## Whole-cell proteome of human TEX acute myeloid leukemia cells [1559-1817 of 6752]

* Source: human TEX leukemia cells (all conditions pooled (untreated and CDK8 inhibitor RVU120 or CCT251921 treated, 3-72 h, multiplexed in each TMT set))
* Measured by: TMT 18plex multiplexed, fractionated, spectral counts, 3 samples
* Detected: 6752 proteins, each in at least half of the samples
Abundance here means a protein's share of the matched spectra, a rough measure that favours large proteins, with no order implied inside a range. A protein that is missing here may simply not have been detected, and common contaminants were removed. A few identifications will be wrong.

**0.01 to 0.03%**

| gene | protein id |
| --- | --- |
| ABCF3 | Q9NUQ8 |
| ACADSB | P45954 |
| ACSF2 | Q96CM8 |
| ACSL1 | P33121 |
| AKAP13 | Q12802 |
| AKAP8 | O43823 |
| AKR1B15/AKR1B1 | C9JRZ8 |
| AMPD2 | Q01433 |
| AMPH/BIN2 | P49418 |
| ANAPC7 | Q9UJX3 |
| APAF1 | O14727 |
| ARHGAP15 | Q53QZ3 |
| ARHGAP35 | Q9NRY4 |
| ARHGEF18/ARHGEF28 | Q6ZSZ5 |
| ARID2 | Q68CP9 |
| ARIH1 | Q9Y4X5 |
| ARL6IP5 | O75915 |
| ARMC6 | Q6NXE6 |
| ARPC4 | P59998 |
| ASH2L | Q9UBL3 |
| ATP5PO | P48047 |
| BANF1 | O75531 |
| BCAS2 | O75934 |
| BCCIP | Q9P287 |
| BDH1 | Q02338 |
| BRAT1 | Q6PJG6 |
| BRIX1 | Q8TDN6 |
| CAB39L/CAB39 | Q9H9S4 |
| CARS2 | Q9HA77 |
| CASP3 | P42574 |
| CCDC93 | Q567U6 |
| CDK2 | P24941 |
| CDK5 | Q00535 |
| CDK5RAP3 | Q96JB5 |
| CERT1 | Q9Y5P4 |
| CHAF1A | Q13111 |
| CHCHD3 | Q9NX63 |
| CHORDC1 | Q9UHD1 |
| CIT | O14578 |
| CLNS1A | P54105 |
| CMTR1 | Q8N1G2 |
| COPG2 | Q9UBF2 |
| COPS5 | Q92905 |
| COX5A | P20674 |
| COX6B1 | P14854 |
| CSNK1A1/CSNK1A1L | P48729 |
| CTBP2 | P56545 |
| CUL5 | Q93034 |
| CYFIP2 | Q96F07 |
| DCTPP1 | Q9H773 |
| DDX47 | Q9H0S4 |
| DDX51 | Q8N8A6 |
| DDX56 | Q9NY93 |
| DERA | Q9Y315 |
| DGKA | P23743 |
| DHX38 | Q92620 |
| DPP7 | Q9UHL4 |
| DYRK1A/DYRK2/DYRK1B | Q13627 |
| ECI2 | O75521 |
| EEF2K | O00418 |
| EIF2AK2 | P19525 |
| EIF2B3 | Q9NR50 |
| EIF4E | P06730 |
| EIF4H | Q15056 |
| ELP3 | Q9H9T3 |
| EMC1 | Q8N766 |
| EMILIN1 | Q9Y6C2 |
| ENG | P17813 |
| ERLIN1 | O75477 |
| EXOC3 | O60645 |
| FAM136A | Q96C01 |
| FCHSD2 | O94868 |
| FGD1/FGD3 | P98174 |
| FHOD1 | Q9Y613 |
| FKBP15 | Q5T1M5 |
| FLI1 | Q01543 |
| FTL | P02792 |
| FTO | Q9C0B1 |
| FYCO1 | Q9BQS8 |
| GATAD2A | Q86YP4 |
| GBE1 | Q04446 |
| GGCT | O75223 |
| GIT2 | Q14161 |
| GLMN | Q92990 |
| GLS | O94925 |
| GLYR1 | Q49A26 |
| GMDS | O60547 |
| GMPR2 | Q9P2T1 |
| GOLGA4 | Q13439 |
| GOT1 | P17174 |
| GPX4 | P36969 |
| GRHPR | Q9UBQ7 |
| GRSF1 | Q12849 |
| GTF2F2 | P13984 |
| GTPBP1 | O00178 |
| H1-10 | Q92522 |
| HELZ | P42694 |
| HIBCH | Q6NVY1 |
| HMGCS2/HMGCS1 | P54868 |
| IK | Q13123 |
| IKBKG | Q9Y6K9 |
| IL1RAP | Q9NPH3 |
| INTS4 | Q96HW7 |
| IPO4 | Q8TEX9 |
| ISY1 | Q9ULR0 |
| ITSN2 | Q9NZM3 |
| JMJD1C | Q15652 |
| JPT2 | Q9H910 |
| KIF22 | Q14807 |
| KMT2B | Q9UMN6 |
| KPNA4 | O00629 |
| L2HGDH | Q9H9P8 |
| LINC00869/FAM91A1 | P0C866 |
| LPCAT2 | Q7L5N7 |
| LSS | P48449 |
| LYAR | Q9NX58 |
| M6PR | P20645 |
| MANBA | O00462 |
| MCCC1 | Q96RQ3 |
| MCTS2/MCTS1 | A0A3B3IRV3 |
| METAP1 | P53582 |
| MGAT2 | Q10469 |
| MLEC | Q14165 |
| MLKL | Q8NB16 |
| MMUT | P22033 |
| MRPL11 | Q9Y3B7 |
| MRPL12 | P52815 |
| MRPL19 | P49406 |
| MRPL39 | Q9NYK5 |
| MRPS27 | Q92552 |
| MRPS34 | P82930 |
| NBN | O60934 |
| NCOA5 | Q9HCD5 |
| NCOR1 | O75376 |
| NDUFA7 | O95182 |
| NDUFB10 | O96000 |
| NDUFB9 | Q9Y6M9 |
| NFKB1 | P19838 |
| NIPSNAP3B/NIPSNAP3A | Q9BS92 |
| NKRF | O15226 |
| NMD3 | Q96D46 |
| NMT1 | P30419 |
| NOC3L | Q8WTT2 |
| NOL10 | Q9BSC4 |
| NOP9 | Q86U38 |
| NPLOC4 | Q8TAT6 |
| NPR3 | P17342 |
| OGFOD1 | Q8N543 |
| OGFR | Q9NZT2 |
| P3H1/P3H2 | Q32P28 |
| PBDC1 | Q9BVG4 |
| PCCB | P05166 |
| PDAP1 | Q13442 |
| PDCD10 | Q9BUL8 |
| PDCD6 | O75340 |
| PDXDC2P/PDXDC1 | Q6P474 |
| PGAM5 | Q96HS1 |
| PIK3CD | O00329 |
| PNKP | Q96T60 |
| PNPLA7/PNPLA6 | Q6ZV29 |
| POLDIP3 | Q9BY77 |
| POLR2E | P19388 |
| POLR3A | O14802 |
| POLRMT | O00411 |
| PPIL2 | Q13356 |
| PPP1R8 | Q12972 |
| PPP6C | O00743 |
| PPWD1 | Q96BP3 |
| PRKCB | P05771 |
| PSMB2 | P49721 |
| PSMB5 | P28074 |
| PSMB6 | P28072 |
| PSMD14 | O00487 |
| PSTPIP2 | Q9H939 |
| PTGES2 | Q9H7Z7 |
| PYCARD | Q9ULZ3 |
| QSOX1 | O00391 |
| RALBP1 | Q15311 |
| RBM15 | Q96T37 |
| RBM22 | Q9NW64 |
| RBM27 | Q9P2N5 |
| RELA | Q04206 |
| RPL29 | P47914 |
| RPL38 | P63173 |
| RPS25 | P62851 |
| RRP1 | P56182 |
| RRP1B | Q14684 |
| S100A11 | P31949 |
| SASH1/SAMSN1 | O94885 |
| SEC13 | P55735 |
| SEC22B | O75396 |
| SEC24D | O94855 |
| SEH1L | Q96EE3 |
| SERPINB6 | P35237 |
| SETD3 | Q86TU7 |
| SFXN1 | Q9H9B4 |
| SFXN3 | Q9BWM7 |
| SKIC2 | Q15477 |
| SKIC8 | Q9GZS3 |
| SLC25A11 | Q02978 |
| SLIRP | Q9GZT3 |
| SMG1 | Q96Q15 |
| SMPD4 | Q9NXE4 |
| SNRNP40 | Q96DI7 |
| SNRPA | P09012 |
| SNRPA1 | P09661 |
| SNRPB2 | P08579 |
| SNTB2/SNTB1 | Q13425 |
| SNX3 | O60493 |
| SOD1 | P00441 |
| SOD2 | P04179 |
| SPAG9/MAPK8IP3 | O60271 |
| SQSTM1 | Q13501 |
| SRP14 | P37108 |
| SRSF3 | P84103 |
| STAU2 | Q9NUL3 |
| SUGP1 | Q8IWZ8 |
| TACC3 | Q9Y6A5 |
| TAF15 | Q92804 |
| TBC1D10B | Q4KMP7 |
| TBC1D9B/TBC1D9 | Q66K14 |
| TBL1X/TBL1Y/TBL1XR1 | O60907 |
| TBL2 | Q9Y4P3 |
| TEX10 | Q9NXF1 |
| TFIP11 | Q9UBB9 |
| THYN1 | Q9P016 |
| TIMM10 | P62072 |
| TLE3 | Q04726 |
| TMED10 | P49755 |
| TMED9 | Q9BVK6 |
| TMF1 | P82094 |
| TMX1 | Q9H3N1 |
| TNIK | Q9UKE5 |
| TPD52L2 | O43399 |
| TRAPPC11 | Q7Z392 |
| TRAPPC8 | Q9Y2L5 |
| TRIM33 | Q9UPN9 |
| TRIR | Q9BQ61 |
| TSG101 | Q99816 |
| TSNAX | Q99598 |
| TTC19 | Q6DKK2 |
| TTC4 | O95801 |
| TTC5 | Q8N0Z6 |
| UBA3 | Q8TBC4 |
| UBE2N/UBE2NL | P61088 |
| UBR2 | Q8IWV8 |
| UQCRB | P14927 |
| URB2 | Q14146 |
| USP34 | Q70CQ2 |
| USP39 | Q53GS9 |
| UTP4 | Q969X6 |
| VPS29 | Q9UBQ0 |
| VPS8 | Q8N3P4 |
| WDR43 | Q15061 |
| WNK4/WNK1 | Q96J92 |
| YY1/ZFP42 | P25490 |
| ZC3H13 | Q5T200 |
| ZMYM3 | Q14202 |
| ZNF598 | Q86UK7 |